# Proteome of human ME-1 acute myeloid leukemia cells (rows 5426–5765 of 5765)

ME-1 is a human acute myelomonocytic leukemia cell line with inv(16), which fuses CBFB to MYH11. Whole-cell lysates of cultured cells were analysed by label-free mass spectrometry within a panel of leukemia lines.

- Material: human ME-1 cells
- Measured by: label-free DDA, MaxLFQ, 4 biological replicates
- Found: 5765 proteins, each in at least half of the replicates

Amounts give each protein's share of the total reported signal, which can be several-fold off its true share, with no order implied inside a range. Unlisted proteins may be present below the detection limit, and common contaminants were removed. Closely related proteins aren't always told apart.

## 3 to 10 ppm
ABHD17B (Alpha/beta hydrolase domain-containing protein 17B); ADD2 (Beta-adducin); ASNS (Asparagine synthetase [glutamine-hydrolyzing]); BAD (Bcl2-associated agonist of cell death); BCAS3 (BCAS3 microtubule associated cell migration factor); C15orf40 (UPF0235 protein C15orf40); C2orf49 (Ashwin); CASP9 (Caspase-9); CDT1 (DNA replication factor Cdt1); CEACAM6 (Cell adhesion molecule CEACAM6); CLASRP (CLK4-associating serine/arginine rich protein); CPTP (Ceramide-1-phosphate transfer protein); DAG1 (Dystroglycan 1); DCP2 (m7GpppN-mRNA hydrolase); DGUOK (Deoxyguanosine kinase, mitochondrial); DHRS13 (Dehydrogenase/reductase SDR family member 13); DHX32 (Putative pre-mRNA-splicing factor ATP-dependent RNA helicase DHX32); DHX34 (Probable ATP-dependent RNA helicase DHX34); DMAC2 (Distal membrane-arm assembly complex protein 2); DNAAF2 (Protein kintoun); DUSP22 (Dual specificity protein phosphatase 22); EMILIN2 (EMILIN-2); ENOSF1 (Mitochondrial enolase superfamily member 1); EXOG (Nuclease EXOG, mitochondrial); FAM118A (Protein FAM118A); FBXL20 (F-box/LRR-repeat protein 20).
FCHO1 (F-BAR domain only protein 1); FRMD8 (FERM domain-containing protein 8); GDAP2 (Ganglioside-induced differentiation-associated protein 2); GPR89B/GPR89A (Golgi pH regulator B); HMGA2 (High mobility group protein HMGI-C); HOXA10 (Homeobox protein Hox-A10); IFT27 (Intraflagellar transport protein 27 homolog); KAT5 (Histone acetyltransferase KAT5); KCTD9 (BTB/POZ domain-containing protein KCTD9); KDM4B (Lysine-specific demethylase 4B); KDM8 (Bifunctional peptidase and arginyl-hydroxylase JMJD5); KIF18B (Kinesin-like protein KIF18B); KPTN (KICSTOR complex protein kaptin); KYAT1 (Kynurenine--oxoglutarate transaminase 1); LMO7 (LIM domain only protein 7); LONP2 (Lon protease homolog 2, peroxisomal); MACO1 (Macoilin); MAN1B1 (Endoplasmic reticulum mannosyl-oligosaccharide 1,2-alpha-mannosidase); MAP3K21 (Mitogen-activated protein kinase kinase kinase 21); MICALL1 (MICAL-like protein 1); MIEN1 (Migration and invasion enhancer 1); MIS18A (Protein Mis18-alpha); MLLT11 (Protein AF1q); MTERF3 (Transcription termination factor 3, mitochondrial); MZT1 (Mitotic-spindle organizing protein 1); NAT1 (Arylamine N-acetyltransferase 1).
NCALD (Neurocalcin-delta); NCR3LG1 (Natural cytotoxicity triggering receptor 3 ligand 1); NEK6 (Serine/threonine-protein kinase Nek6); NOL12 (Nucleolar protein 12); PALM2AKAP2 (PALM2-AKAP2 fusion protein); PARS2 (Probable proline--tRNA ligase, mitochondrial); PDCD2 (Programmed cell death protein 2); PDCL (Phosducin-like protein); PDF (Peptide deformylase, mitochondrial); PHLPP1 (PH domain leucine-rich repeat-containing protein phosphatase 1); PIGO (GPI ethanolamine phosphate transferase 3, catalytic subunit); PIK3C2B (Phosphatidylinositol 4-phosphate 3-kinase C2 domain-containing subunit beta); PITPNM1 (Membrane-associated phosphatidylinositol transfer protein 1); PKN2 (Serine/threonine-protein kinase N2); PLCL2 (Inactive phospholipase C-like protein 2); POLR1H (DNA-directed RNA polymerase I subunit RPA12); PPM1L (Protein phosphatase 1L); PPP2R2D (Serine/threonine-protein phosphatase 2A 55 kDa regulatory subunit B delta isoform); PROM1 (Prominin-1); RFXANK (DNA-binding protein RFXANK); RPAIN (RPA-interacting protein); RSAD1 (Radical S-adenosyl methionine domain-containing protein 1, mitochondrial); SELENOO (Protein adenylyltransferase SelO, mitochondrial); SHANK3 (SH3 and multiple ankyrin repeat domains protein 3); SLC11A2 (Natural resistance-associated macrophage protein 2); SLC26A6 (Solute carrier family 26 member 6).
SMG5 (Nonsense-mediated mRNA decay factor SMG5); SRD5A3 (Polyprenal reductase); TARS3 (Threonine--tRNA ligase 2, cytoplasmic); TBC1D17 (TBC1 domain family member 17); TDRKH (Tudor and KH domain-containing protein); TM7SF3 (Transmembrane 7 superfamily member 3); TMC6 (Transmembrane channel-like protein 6); TMEM223 (Transmembrane protein 223); TPK1 (Thiamine pyrophosphokinase 1); TRAPPC6A (Trafficking protein particle complex subunit 6A); TTC9 (Tetratricopeptide repeat protein 9A); URM1 (Ubiquitin-related modifier 1); YIF1B (Protein YIF1B); YPEL5 (Protein yippee-like 5); ZAN (Zonadhesin); ZBED4 (Zinc finger BED domain-containing protein 4); ZCCHC7 (Zinc finger CCHC domain-containing protein 7); ZHX3 (Zinc fingers and homeoboxes protein 3); ZNF106 (Zinc finger protein 106); ZNF668 (Zinc finger protein 668); ZNF740 (Zinc finger protein 740).

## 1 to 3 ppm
A6NP81; ABL2 (Tyrosine-protein kinase ABL2); ABRAXAS1 (BRCA1-A complex subunit Abraxas 1); ACSM3 (Acyl-coenzyme A synthetase ACSM3, mitochondrial); ACTMAP (Actin maturation protease); ADAM15 (Disintegrin and metalloproteinase domain-containing protein 15); AGPAT1 (1-acyl-sn-glycerol-3-phosphate acyltransferase alpha); AHR (Aryl hydrocarbon receptor); AIF1L (Allograft inflammatory factor 1-like); ANKRD39 (Ankyrin repeat domain-containing protein 39); ANKRD46 (Ankyrin repeat domain-containing protein 46); AP5B1 (AP-5 complex subunit beta-1); ARHGEF40 (Rho guanine nucleotide exchange factor 40); ARL5B (ADP-ribosylation factor-like protein 5B); ATP23 (Mitochondrial inner membrane protease ATP23 homolog); ATR (Serine/threonine-protein kinase ATR); AUH (Methylglutaconyl-CoA hydratase, mitochondrial); BCL2L1 (Bcl-2-like protein 1); BCOR (BCL-6 corepressor); BMP2K (BMP-2-inducible protein kinase); BORCS5 (BLOC-1-related complex subunit 5); C2orf76 (UPF0538 protein C2orf76); CACUL1 (CDK2-associated and cullin domain-containing protein 1); CAPN15 (Calpain-15); CCDC32 (Coiled-coil domain-containing protein 32); CD68 (Macrosialin); CDCA2 (Cell division cycle-associated protein 2); CDK5RAP1 (Mitochondrial tRNA methylthiotransferase CDK5RAP1); CENPS (Centromere protein S).
CEP120 (Centrosomal protein of 120 kDa); CEP44 (Centrosomal protein of 44 kDa); CEP76 (Centrosomal protein of 76 kDa); CERS4 (Ceramide synthase 4); CHKA (Choline kinase alpha); CHM (Rab proteins geranylgeranyltransferase component A 1); CHSY1 (Chondroitin sulfate synthase 1); CINP (Cyclin-dependent kinase 2-interacting protein); CIT (Citron Rho-interacting kinase); CLN3 (Battenin); CMC2 (COX assembly mitochondrial protein 2 homolog); COA1 (Cytochrome c oxidase assembly factor 1 homolog); COL2A1 (Collagen alpha-1(II) chain); COQ8B (Atypical kinase COQ8B, mitochondrial); CREB1/CREM (Cyclic AMP-responsive element-binding protein 1); CRTC3 (CREB-regulated transcription coactivator 3); DENND1A (DENN domain-containing protein 1A); DESI2 (Deubiquitinase DESI2); DNAJB4 (DnaJ homolog subfamily B member 4); DOCK10 (Dedicator of cytokinesis protein 10); DPYD (Dihydropyrimidine dehydrogenase [NADP(+)]); DTWD1 (tRNA-uridine aminocarboxypropyltransferase 1); DTWD2 (tRNA-uridine aminocarboxypropyltransferase 2); DUS2 (tRNA-dihydrouridine(20) synthase [NAD(P)+]-like); DUSP11 (RNA/RNP complex-1-interacting phosphatase); EHBP1 (EH domain-binding protein 1); ELAVL2/ELAVL4 (ELAV-like protein 2); ENO2 (Gamma-enolase); EYA3 (Protein phosphatase EYA3).
FAAH (Fatty-acid amide hydrolase 1); FAM193A (Protein FAM193A); FBXL12 (F-box/LRR-repeat protein 12); FBXL19 (F-box/LRR-repeat protein 19); FBXO22 (F-box only protein 22); FBXO3 (F-box only protein 3); FCHSD1 (F-BAR and double SH3 domains protein 1); GAN (Gigaxonin); GCC1 (GRIP and coiled-coil domain-containing protein 1); GLMP (Glycosylated lysosomal membrane protein); GNPDA2 (Glucosamine-6-phosphate deaminase 2); GPBP1L1 (Vasculin-like protein 1); GSKIP (GSK3B-interacting protein); GTF2H5 (General transcription factor IIH subunit 5); GTPBP8 (GTP-binding protein 8); HAUS2 (HAUS augmin-like complex subunit 2); HENMT1 (Small RNA 2'-O-methyltransferase); HS6ST1 (Heparan-sulfate 6-O-sulfotransferase 1); HSP90AA4P (Putative heat shock protein HSP 90-alpha A4); HVCN1 (Voltage-gated hydrogen channel 1); IGFBP4 (Insulin-like growth factor-binding protein 4); IKZF2 (Zinc finger protein Helios); IL2RG (Cytokine receptor common subunit gamma); ING4 (Inhibitor of growth protein 4); INPP4A (Inositol polyphosphate-4-phosphatase type I A); IP6K1 (Inositol hexakisphosphate kinase 1); IPO13 (Importin-13); ITFG1 (T-cell immunomodulatory protein); ITGB7 (Integrin beta-7).
JARID2 (Protein Jumonji); JUND (Transcription factor JunD); KBTBD4 (Kelch repeat and BTB domain-containing protein 4); KCTD15 (BTB/POZ domain-containing protein KCTD15); KDM1B (Lysine-specific histone demethylase 2); KDM3A (Lysine-specific demethylase 3A); KIAA0319L (Dyslexia-associated protein KIAA0319-like protein); KNSTRN (Small kinetochore-associated protein); LARP1B (La-related protein 1B); LGALS12 (Galectin-12); LMCD1 (LIM and cysteine-rich domains protein 1); LRRC8A (Volume-regulated anion channel subunit LRRC8A); LRSAM1 (E3 ubiquitin-protein ligase LRSAM1); MAFK (Transcription factor MafK); MALT1 (Mucosa-associated lymphoid tissue lymphoma translocation protein 1); MANEA (Glycoprotein endo-alpha-1,2-mannosidase); MBTD1 (MBT domain-containing protein 1); MEAK7 (MTOR-associated protein MEAK7); MGRN1 (E3 ubiquitin-protein ligase MGRN1); MLF2 (Myeloid leukemia factor 2); MRPL51 (Large ribosomal subunit protein mL51); MRS2 (Magnesium transporter MRS2 homolog, mitochondrial); MSL2 (E3 ubiquitin-protein ligase MSL2); MSMO1 (Methylsterol monooxygenase 1); MT-ND1 (NADH-ubiquinone oxidoreductase chain 1); MTMR2 (Phosphatidylinositol-3,5-bisphosphate 3-phosphatase MTMR2); MTO1 (5-taurinomethyluridine-[tRNA] synthase subunit MTO1, mitochondrial); MYO1C (Unconventional myosin-Ic); NAA80 (N-alpha-acetyltransferase 80).
NAGLU (Alpha-N-acetylglucosaminidase); NCF1/NCF1B/NCF1C (Neutrophil cytosol factor 1); NDUFAF5 (Arginine-hydroxylase NDUFAF5, mitochondrial); NECAP1 (Adaptin ear-binding coat-associated protein 1); NFATC3 (Nuclear factor of activated T-cells, cytoplasmic 3); NFE2 (Transcription factor NF-E2 45 kDa subunit); NGRN (Neugrin); NOCT (Nocturnin); NPAT (Protein NPAT); NR2C2 (Nuclear receptor subfamily 2 group C member 2); NT5DC3 (5'-nucleotidase domain-containing protein 3); NTHL1 (Endonuclease III-like protein 1); NUDT18 (8-oxo-dGDP phosphatase NUDT18); P2RX4 (P2X purinoceptor 4); PAN2 (PAN2-PAN3 deadenylation complex catalytic subunit PAN2); PARP9 (Protein mono-ADP-ribosyltransferase PARP9); PCMTD1 (Protein-L-isoaspartate O-methyltransferase domain-containing protein 1); PEDS1 (Plasmanylethanolamine desaturase 1); PFKFB2 (6-phosphofructo-2-kinase/fructose-2,6-bisphosphatase 2); PIK3CA (Phosphatidylinositol 4,5-bisphosphate 3-kinase catalytic subunit alpha isoform); PLA2G15 (Lysosomal phospholipase A and acyltransferase); PLA2G4B/JMJD7 (Cytosolic phospholipase A2 beta); PLEKHF1 (Pleckstrin homology domain-containing family F member 1); PLEKHG4 (Puratrophin-1); POMGNT2 (Protein O-linked-mannose beta-1,4-N-acetylglucosaminyltransferase 2); POP5 (Ribonuclease P/MRP protein subunit POP5); PPP3CC (Serine/threonine-protein phosphatase 2B catalytic subunit gamma isoform); PRKD3 (Serine/threonine-protein kinase D3); PRRC2B (Protein PRRC2B).
PRSS57 (Serine protease 57); PTCD2 (Pentatricopeptide repeat-containing protein 2, mitochondrial); PTGS1 (Prostaglandin G/H synthase 1); QSOX1 (Sulfhydryl oxidase 1); RABIF (Guanine nucleotide exchange factor MSS4); RAD1 (Cell cycle checkpoint protein RAD1); RAD17 (Cell cycle checkpoint protein RAD17); RAD54B (DNA repair and recombination protein RAD54B); RAD54L2 (Helicase ARIP4); RAD9A (Cell cycle checkpoint control protein RAD9A); RANBP6 (Ran-binding protein 6); RANGRF (Ran guanine nucleotide release factor); RASAL1 (RasGAP-activating-like protein 1); REST (RE1-silencing transcription factor); SARDH (Sarcosine dehydrogenase, mitochondrial); SART3; SDHAF2 (Succinate dehydrogenase assembly factor 2, mitochondrial); SDHD (Succinate dehydrogenase [ubiquinone] cytochrome b small subunit, mitochondrial); SENP7 (Sentrin-specific protease 7); SETD7 (Histone-lysine N-methyltransferase SETD7); SGPL1 (Sphingosine-1-phosphate lyase 1); SKP2 (S-phase kinase-associated protein 2); SLC12A9 (Solute carrier family 12 member 9); SLC17A5 (Sialin); SLC19A1 (Reduced folate transporter); SLC25A17 (Peroxisomal membrane protein PMP34); SLC26A2 (Sulfate transporter); SLC39A14 (Metal cation symporter ZIP14); SLCO4A1 (Solute carrier organic anion transporter family member 4A1).
SMPD2 (Sphingomyelin phosphodiesterase 2); SNX18 (Sorting nexin-18); SNX4 (Sorting nexin-4); SP110 (Sp110 nuclear body protein); SPG11 (Spatacsin); SPRYD3 (SPRY domain-containing protein 3); SSBP4 (Single-stranded DNA-binding protein 4); SSH3 (Protein phosphatase Slingshot homolog 3); SUDS3 (Sin3 histone deacetylase corepressor complex component SDS3); SUPT7L (STAGA complex 65 subunit gamma); SYNJ1 (Synaptojanin-1); TADA1 (Transcriptional adapter 1); TADA3 (Transcriptional adapter 3); TAF8 (Transcription initiation factor TFIID subunit 8); TANC1 (Protein TANC1); TBC1D1 (TBC1 domain family member 1); TBPL1 (TATA box-binding protein-like 1); TFEB (Transcription factor EB); TFPT (TCF3 fusion partner); TGFBR1 (TGF-beta receptor type-1); TIGAR (Fructose-2,6-bisphosphatase TIGAR); TIPIN (TIMELESS-interacting protein); TJAP1 (Tight junction-associated protein 1); TLCD1 (TLC domain-containing protein 1); TM2D3 (TM2 domain-containing protein 3); TM7SF2 (Delta(14)-sterol reductase TM7SF2); TMC8 (Transmembrane channel-like protein 8); TMEM192 (Transmembrane protein 192); TMEM35B (Transmembrane protein 35B).
TMLHE (Trimethyllysine dioxygenase, mitochondrial); TRAPPC2/TRAPPC2B (Trafficking protein particle complex subunit 2); TRIM13 (E3 ubiquitin-protein ligase TRIM13); TUBGCP6 (Gamma-tubulin complex component 6); TXNDC15 (Thioredoxin domain-containing protein 15); UBE2B (Ubiquitin-conjugating enzyme E2 B); UBE2J2 (Ubiquitin-conjugating enzyme E2 J2); UBE3B (Ubiquitin-protein ligase E3B); UNC5B (Netrin receptor UNC5B); USF2 (Upstream stimulatory factor 2); VAV2 (Guanine nucleotide exchange factor VAV2); VHL (von Hippel-Lindau disease tumor suppressor); WDR24 (GATOR2 complex protein WDR24); WDR91 (WD repeat-containing protein 91); YIPF6 (Protein YIPF6); YY2 (Transcription factor YY2); ZBTB14 (Zinc finger and BTB domain-containing protein 14); ZBTB21 (Zinc finger and BTB domain-containing protein 21); ZBTB33 (Transcriptional regulator Kaiso); ZDHHC13 (Palmitoyltransferase ZDHHC13); ZFYVE19 (Abscission/NoCut checkpoint regulator); ZKSCAN8 (Zinc finger protein with KRAB and SCAN domains 8); ZNF691 (Zinc finger protein 691); ZNHIT3 (Zinc finger HIT domain-containing protein 3); ZWINT (Outer kinetochore KNL1 complex subunit ZWINT); ZYG11B (Protein zyg-11 homolog B).

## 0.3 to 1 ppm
APOBEC3F (DNA dC->dU-editing enzyme APOBEC-3F); ARL11 (ADP-ribosylation factor-like protein 11); CARMIL2 (Capping protein, Arp2/3 and myosin-I linker protein 2); JRK (Jerky protein homolog); METTL9 (Protein-L-histidine N-pros-methyltransferase); MMP2 (72 kDa type IV collagenase); NTAQ1 (Protein N-terminal glutamine amidohydrolase); PIGX (GPI alpha-1,4-mannosyltransferase I, stabilizing subunit); PLCB1 (1-phosphatidylinositol 4,5-bisphosphate phosphodiesterase beta-1); RASA4/RASA4B (Ras GTPase-activating protein 4); TMEM259 (Membralin); TNFRSF10A (Tumor necrosis factor receptor superfamily member 10A).